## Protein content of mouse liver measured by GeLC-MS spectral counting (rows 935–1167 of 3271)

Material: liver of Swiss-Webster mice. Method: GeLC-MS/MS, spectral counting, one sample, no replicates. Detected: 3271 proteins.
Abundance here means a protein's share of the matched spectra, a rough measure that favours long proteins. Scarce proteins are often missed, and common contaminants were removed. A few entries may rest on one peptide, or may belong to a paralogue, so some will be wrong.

Gene,Accession,Name,Abundance (%)
Ascc3,E9PZJ8,Activating signal cointegrator 1 complex subunit 3,0.027
Rpl12,P35979,Large ribosomal subunit protein uL11,0.027
Stt3b,Q3TDQ1,Dolichyl-diphosphooligosaccharide--protein glycosyltransferase subunit STT3B,0.027
Psmd11,Q8BG32,26S proteasome non-ATPase regulatory subunit 11,0.027
Adh4,Q9QYY9,All-trans-retinol dehydrogenase [NAD(+)] ADH4,0.027
2810007J24Rik,IPI00221636,Sulfotransferase-like protein 1,0.027
Coq9,Q8K1Z0,"Ubiquinone biosynthesis protein COQ9, mitochondrial",0.027
Ckb,Q04447,Creatine kinase B-type,0.027
Cope,O89079,Coatomer subunit epsilon,0.026
Stat5a,P42230,Signal transducer and activator of transcription 5A,0.026
Eno2,P17183,Gamma-enolase,0.026
Srm,Q64674,Spermidine synthase,0.026
C2,P21180,Complement C2,0.026
Cul2,Q9D4H8,Cullin-2,0.026
Galk1,Q9R0N0,Galactokinase,0.026
LOC100046213,IPI00114642,Histone H2B type 1-F/J/L,0.026
Cap1,P40124,Adenylyl cyclase-associated protein 1,0.026
Pitpnb,P53811,Phosphatidylinositol transfer protein beta isoform,0.026
Arl8a,Q8VEH3,ADP-ribosylation factor-like protein 8A,0.026
Acp1,Q9D358,Low molecular weight phosphotyrosine protein phosphatase,0.026
Cryz,P47199,Quinone oxidoreductase,0.026
Ddx3y,Q62095,ATP-dependent RNA helicase DDX3Y,0.026
Mgll,O35678,Monoglyceride lipase,0.026
Gm11273,IPI00116154,"cytochrome c oxidase, subunit Vb",0.026
2700060E02Rik,IPI00132456,UPF0568 protein C14orf166 homolog,0.026
Sdhc,Q9CZB0,"Succinate dehydrogenase cytochrome b560 subunit, mitochondrial",0.026
Gm14231,IPI00117610,similar to 60S ribosomal protein L9,0.026
Spryd4,Q91WK1,SPRY domain-containing protein 4,0.026
Rap1a,P62835,Ras-related protein Rap-1A,0.026
Sacm1l,Q9EP69,Phosphatidylinositol-3-phosphatase SAC1,0.026
Pcyox1,Q9CQF9,Prenylcysteine oxidase 1,0.026
Psmd3,P14685,26S proteasome non-ATPase regulatory subunit 3,0.026
Bpnt1,Q9Z0S1,"3'(2'),5'-bisphosphate nucleotidase 1",0.026
Osbp,Q3B7Z2,Oxysterol-binding protein 1,0.026
Caprin1,Q60865,Caprin-1,0.026
Fam162a,Q9D6U8,Protein FAM162A,0.026
Ugt2b36,IPI00127223,,0.026
Cfl1,P18760,Cofilin-1,0.026
Actn1,Q7TPR4,Alpha-actinin-1,0.026
Samhd1,Q60710,Deoxynucleoside triphosphate triphosphohydrolase SAMHD1,0.026
Ehd3,Q9QXY6,EH domain-containing protein 3,0.026
Snap23,O09044,Synaptosomal-associated protein 23,0.026
Pfkl,P12382,"ATP-dependent 6-phosphofructokinase, liver type",0.025
Cast,P51125,Calpastatin,0.025
Atl3,Q91YH5,Atlastin-3,0.025
Dlst,Q9D2G2,"Dihydrolipoyllysine-residue succinyltransferase component of 2-oxoglutarate dehydrogenase complex, mitochondrial",0.025
Eif5b,Q05D44,Eukaryotic translation initiation factor 5B,0.025
Rps24,P62849,Small ribosomal subunit protein eS24,0.025
Pnpo,Q91XF0,Pyridoxine-5'-phosphate oxidase,0.025
Slk,O54988,STE20-like serine/threonine-protein kinase,0.025
Ndufb9,Q9CQJ8,NADH dehydrogenase [ubiquinone] 1 beta subcomplex subunit 9,0.025
Sars,IPI00225307,"Seryl-aminoacyl-tRNA synthetase, isoform CRA_b",0.025
Rab18,P35293,Ras-related protein Rab-18,0.025
Eif3e,P60229,Eukaryotic translation initiation factor 3 subunit E,0.025
Rpl10a,P53026,Large ribosomal subunit protein uL1,0.025
Bbox1,Q924Y0,Gamma-butyrobetaine dioxygenase,0.025
Psmd6,Q99JI4,26S proteasome non-ATPase regulatory subunit 6,0.025
Sec13,Q9D1M0,Protein SEC13 homolog,0.025
Serpina3c,P29621,Serine protease inhibitor A3C,0.025
Napa,Q9DB05,Alpha-soluble NSF attachment protein,0.025
Uqcrb,Q9D855,Cytochrome b-c1 complex subunit 7,0.025
Cotl1,Q9CQI6,Coactosin-like protein,0.025
Fech,P22315,"Ferrochelatase, mitochondrial",0.025
Prkdc,P97313,DNA-dependent protein kinase catalytic subunit,0.025
Bax,Q07813,Apoptosis regulator BAX,0.025
Idh3b,IPI00126635,Tumor-related protein,0.025
Gpx4,O70325,Phospholipid hydroperoxide glutathione peroxidase GPX4,0.025
Clpx,Q9JHS4,"ATP-dependent clpX-like chaperone, mitochondrial",0.025
Plxnb2,B2RXS4,Plexin-B2,0.025
Lasp1,Q61792,LIM and SH3 domain protein 1,0.025
Gm5121,IPI00274175,similar to ribosomal protein S8 isoform 1,0.025
Capn2,O08529,Calpain-2 catalytic subunit,0.025
Gchfr,P99025,GTP cyclohydrolase 1 feedback regulatory protein,0.025
Lss,Q8BLN5,Lanosterol synthase,0.025
F5,O88783,Coagulation factor V,0.025
Cndp2,Q9D1A2,Cytosolic non-specific dipeptidase,0.025
Asph,Q8BSY0,Aspartyl/asparaginyl beta-hydroxylase,0.025
Stat3,P42227,Signal transducer and activator of transcription 3,0.025
Stbd1,Q8C7E7,Starch-binding domain-containing protein 1,0.025
Hagh,Q99KB8,"Hydroxyacylglutathione hydrolase, mitochondrial",0.025
Dhfr,P00375,Dihydrofolate reductase,0.025
Narg1,IPI00387212,NMDA receptor-regulated protein 1,0.025
Hdhd3,Q9CYW4,Haloacid dehalogenase-like hydrolase domain-containing protein 3,0.025
Ppif,Q99KR7,"Peptidyl-prolyl cis-trans isomerase F, mitochondrial",0.025
Tnks1bp1,P58871,182 kDa tankyrase-1-binding protein,0.025
Eif4g3,Q80XI3,Eukaryotic translation initiation factor 4 gamma 3,0.025
Cyp3a41b,IPI00125340,Cytochrome P450 3A41,0.025
Kmo,Q91WN4,Kynurenine 3-monooxygenase,0.025
Acad8,Q9D7B6,"Isobutyryl-CoA dehydrogenase, mitochondrial",0.025
Rnpep,Q8VCT3,Aminopeptidase B,0.025
Idh3a,Q9D6R2,"Isocitrate dehydrogenase [NAD] subunit alpha, mitochondrial",0.024
Syncrip,Q7TMK9,Heterogeneous nuclear ribonucleoprotein Q,0.024
Ndufa5,Q9CPP6,NADH dehydrogenase [ubiquinone] 1 alpha subcomplex subunit 5,0.024
Fam82b,IPI00387249,Regulator of microtubule dynamics protein 1,0.024
Txndc12,Q9CQU0,Thioredoxin domain-containing protein 12,0.024
Rps2,P25444,Small ribosomal subunit protein uS5,0.024
Larp1,Q6ZQ58,La-related protein 1,0.024
Slc25a22,Q9D6M3,Mitochondrial glutamate carrier 1,0.024
Vdac3,Q60931,Non-selective voltage-gated ion channel VDAC3,0.024
Cnot1,Q6ZQ08,CCR4-NOT transcription complex subunit 1,0.024
Asgr1,P34927,Asialoglycoprotein receptor 1,0.024
Cyp2c39,P56656,Cytochrome P450 2C39,0.024
Apool,Q78IK4,MICOS complex subunit Mic27,0.024
Psmc3,O88685,26S proteasome regulatory subunit 6A,0.024
Rpl18a,P62717,Large ribosomal subunit protein eL20,0.024
Amt,Q8CFA2,"Aminomethyltransferase, mitochondrial",0.024
Eml4,Q3UMY5,Echinoderm microtubule-associated protein-like 4,0.024
Echdc2,Q3TLP5,"Enoyl-CoA hydratase domain-containing protein 2, mitochondrial",0.024
Mrpl12,Q9DB15,Large ribosomal subunit protein bL12m,0.024
Mtdh,Q80WJ7,Protein LYRIC,0.024
Sfxn1,Q99JR1,Sideroflexin-1,0.024
Sart3,Q9JLI8,"Spliceosome associated factor 3, U4/U6 recycling protein",0.024
Eif3i,Q9QZD9,Eukaryotic translation initiation factor 3 subunit I,0.024
Rplp1,P47955,Large ribosomal subunit protein P1,0.024
Mecr,Q9DCS3,"Enoyl-[acyl-carrier-protein] reductase, mitochondrial",0.024
Pex6,Q99LC9,Peroxisomal ATPase PEX6,0.024
Csde1,Q91W50,Cold shock domain-containing protein E1,0.024
Acot12,Q9DBK0,Acetyl-coenzyme A thioesterase,0.024
AI314180,IPI00321646,Proteasome-associated protein ECM29 homolog,0.024
Hdgf,P51859,Hepatoma-derived growth factor,0.024
Myl6,Q60605,Myosin light polypeptide 6,0.024
Mcm2,P97310,DNA replication licensing factor MCM2,0.024
Vdac2,Q60930,Non-selective voltage-gated ion channel VDAC2,0.024
Acsm3,Q3UNX5,"Acyl-coenzyme A synthetase ACSM3, mitochondrial",0.024
Afmid,Q8K4H1,Kynurenine formamidase,0.024
Stoml2,Q99JB2,"Stomatin-like protein 2, mitochondrial",0.024
Pa2g4,P50580,Proliferation-associated protein 2G4,0.023
Rps23,P62267,Small ribosomal subunit protein uS12,0.023
Pgrmc2,Q80UU9,Membrane-associated progesterone receptor component 2,0.023
Dnaja2,Q9QYJ0,DnaJ homolog subfamily A member 2,0.023
Rps15,P62843,Small ribosomal subunit protein uS19,0.023
Psap,Q61207,Prosaposin,0.023
H2-Ke6,IPI00115598,Estradiol 17-beta-dehydrogenase 8,0.023
Hspa4l,P48722,Heat shock 70 kDa protein 4L,0.023
Ugdh,O70475,UDP-glucose 6-dehydrogenase,0.023
Psmc4,P54775,26S proteasome regulatory subunit 6B,0.023
Abca8b,Q8K440,ABC-type organic anion transporter ABCA8B,0.023
Eif6,O55135,Eukaryotic translation initiation factor 6,0.023
Htatip2,Q9Z2G9,Protein HTATIP2,0.023
Ppa2,Q91VM9,"Inorganic pyrophosphatase 2, mitochondrial",0.023
Gpam,Q61586,"Glycerol-3-phosphate acyltransferase 1, mitochondrial",0.023
Ndufb11,O09111,"NADH dehydrogenase [ubiquinone] 1 beta subcomplex subunit 11, mitochondrial",0.023
Spcs2,Q9CYN2,Signal peptidase complex subunit 2,0.023
Pgd,Q9DCD0,"6-phosphogluconate dehydrogenase, decarboxylating",0.023
Slc25a12,Q8BH59,"Electrogenic aspartate/glutamate antiporter SLC25A12, mitochondrial",0.023
Snx2,Q9CWK8,Sorting nexin-2,0.023
Psma3,O70435,Proteasome subunit alpha type-3,0.023
Cyp27a1,Q9DBG1,"Sterol 26-hydroxylase, mitochondrial",0.023
Golga3,P55937,Golgin subfamily A member 3,0.023
Stat1,P42225,Signal transducer and activator of transcription 1,0.023
Dync1i2,O88487,Cytoplasmic dynein 1 intermediate chain 2,0.023
Gm7589,IPI00118707,hypothetical protein,0.023
Actr3,Q99JY9,Actin-related protein 3,0.023
Rab10,P61027,Ras-related protein Rab-10,0.023
Sept2,IPI00114945,Septin-2,0.023
Arpc5,Q9CPW4,Actin-related protein 2/3 complex subunit 5,0.023
Cnpy2,Q9QXT0,Protein canopy homolog 2,0.023
Cdipt,Q8VDP6,CDP-diacylglycerol--inositol 3-phosphatidyltransferase,0.023
Cml1,IPI00467119,camello-like 1,0.023
Rpl8,P62918,Large ribosomal subunit protein uL2,0.023
IPI00134378,IPI00134378,25 kDa protein,0.023
A1cf,Q5YD48,APOBEC1 complementation factor,0.023
Mtap,Q9CQ65,S-methyl-5'-thioadenosine phosphorylase,0.023
Psmc1,P62192,26S proteasome regulatory subunit 4,0.023
Srprb,P47758,Signal recognition particle receptor subunit beta,0.023
Strap,Q9Z1Z2,Serine-threonine kinase receptor-associated protein,0.023
Ttc36,Q8VBW8,Tetratricopeptide repeat protein 36,0.023
Kng1,O08677,Kininogen-1,0.023
Sept9,IPI00457611,Septin-9,0.023
Cox5a,P12787,"Cytochrome c oxidase subunit 5A, mitochondrial",0.023
Sec11a,Q9R0P6,Signal peptidase complex catalytic subunit SEC11A,0.023
Mesdc2,IPI00349285,Mesoderm development candidate 2,0.022
Btf3l4,Q9CQH7,Transcription factor BTF3 homolog 4,0.022
Ola1,Q9CZ30,Obg-like ATPase 1,0.022
Psmc5,P62196,26S proteasome regulatory subunit 8,0.022
Capzb,P47757,F-actin-capping protein subunit beta,0.022
Gm10159,IPI00125901,40S ribosomal protein S13,0.022
Cfl2,P45591,Cofilin-2,0.022
Upb1,Q8VC97,Beta-ureidopropionase,0.022
LOC100044204,IPI00623845,Selenium-binding protein 1,0.022
Chchd3,Q9CRB9,MICOS complex subunit Mic19,0.022
Ndufs8,Q8K3J1,"NADH dehydrogenase [ubiquinone] iron-sulfur protein 8, mitochondrial",0.022
Aimp1,P31230,Aminoacyl tRNA synthase complex-interacting multifunctional protein 1,0.022
Idh3g,P70404,"Isocitrate dehydrogenase [NAD] subunit gamma 1, mitochondrial",0.022
Acat3,IPI00330685,Acetyl CoA transferase-like protein,0.022
Prodh2,Q8VCZ9,Hydroxyproline dehydrogenase,0.022
Gm4892,IPI00112024,similar to QM protein,0.022
Nudc,O35685,Nuclear migration protein nudC,0.022
Tagln,P37804,Transgelin,0.022
Cyp2c44,IPI00229835,Cytochrome P450 CYP2C44,0.022
Arf6,P62331,ADP-ribosylation factor 6,0.022
Hsd3b3,P26150,3 beta-hydroxysteroid dehydrogenase/Delta 5-->4-isomerase type 3,0.022
Mrps23,Q8VE22,Small ribosomal subunit protein mS23,0.022
Bat3,IPI00130381,Large proline-rich protein BAT3,0.022
D030016E14Rik,IPI00409255,UPF0636 protein C4orf41 homolog,0.022
Tor1aip2,IPI00421157,Torsin-1A-interacting protein 2,0.022
LOC100044900,IPI00119227,SUMO-conjugating enzyme UBC9,0.022
Ufc1,Q9CR09,Ubiquitin-fold modifier-conjugating enzyme 1,0.022
Cox6b1,P56391,Cytochrome c oxidase subunit 6B1,0.022
Ndufs7,Q9DC70,"NADH dehydrogenase [ubiquinone] iron-sulfur protein 7, mitochondrial",0.022
Naglu,IPI00314726,Alpha-N-acetylglucosaminidase,0.022
Hpgd,Q8VCC1,15-hydroxyprostaglandin dehydrogenase [NAD(+)],0.022
Cacybp,Q9CXW3,Calcyclin-binding protein,0.022
Blmh,Q8R016,Bleomycin hydrolase,0.022
Mdn1,IPI00458039,Midasin homolog,0.022
Akap1,O08715,"A-kinase anchor protein 1, mitochondrial",0.022
Agpat2,Q8K3K7,1-acyl-sn-glycerol-3-phosphate acyltransferase beta,0.021
Ddah1,Q9CWS0,"N(G),N(G)-dimethylarginine dimethylaminohydrolase 1",0.021
Golim4,Q8BXA1,Golgi integral membrane protein 4,0.021
Rpl22l1,Q9D7S7,Ribosomal protein eL22-like 1,0.021
Dhdh,Q9DBB8,"Trans-1,2-dihydrobenzene-1,2-diol dehydrogenase",0.021
Saps1,IPI00380742,Serine/threonine-protein phosphatase 6 regulatory subunit 1,0.021
Rpl19,P84099,Large ribosomal subunit protein eL19,0.021
Stab1,Q8R4Y4,Stabilin-1,0.021
Lypla2,Q9WTL7,Acyl-protein thioesterase 2,0.021
Ak3l1,IPI00125035,"Adenylate kinase isoenzyme 4, mitochondrial",0.021
Coq7,P97478,"NADPH-dependent 3-demethoxyubiquinone 3-hydroxylase, mitochondrial",0.021
Aprt,P08030,Adenine phosphoribosyltransferase,0.021
Mcfd2,Q8K5B2,Multiple coagulation factor deficiency protein 2 homolog,0.021
Sephs2,P97364,"Selenide, water dikinase 2",0.021
Lyplal1,Q3UFF7,Lysophospholipase-like protein 1,0.021
Serpinc1,P32261,Antithrombin-III,0.021
Mgam,IPI00848693,Maltase-glucoamylase,0.021
Ptges2,Q8BWM0,Prostaglandin E synthase 2,0.021
Actr2,P61161,Actin-related protein 2,0.021
Eif4g2,Q62448,Eukaryotic translation initiation factor 4 gamma 2,0.021
Nploc4,P60670,Nuclear protein localization protein 4 homolog,0.021
Ap3d1,O54774,AP-3 complex subunit delta-1,0.021
Eif4b,Q8BGD9,Eukaryotic translation initiation factor 4B,0.021
Gspt1,Q8R050,Eukaryotic peptide chain release factor GTP-binding subunit ERF3A,0.021
Aimp2,Q8R010,Aminoacyl tRNA synthase complex-interacting multifunctional protein 2,0.021
Ranbp2,Q9ERU9,E3 SUMO-protein ligase RanBP2,0.021
Ankfy1,Q810B6,Rabankyrin-5,0.021